ZMO0941, NAD-dependent epimerase/dehydratase in Zymomonas mobilis

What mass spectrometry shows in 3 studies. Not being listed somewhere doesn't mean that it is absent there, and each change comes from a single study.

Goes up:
  cellobiose-adapted growth vs glucose growth, in cell pellets of Zymomonas mobilis ZM4 expressing Caulobacter crescentus glycosyl hydrolase GH3: 2.7× (n=3)
  sucrose-adapted growth vs glucose growth, in cell pellets of Zymomonas mobilis ZM4 expressing Caulobacter crescentus glycosyl hydrolase GH3: 1.6× (n=3)
  aerobic vs anaerobic growth, rich medium, growth phase, in Zymomonas mobilis ZM4 cells grown in rich medium with glucose: quantified only in RMG aerobic growth (n=3)
  6 h vs first sample during ammonium-limited shift to N2 fixation, in anaerobic minimal-medium cultures of Zymomonas mobilis ZM4 grown on glucose: 2× (n=3)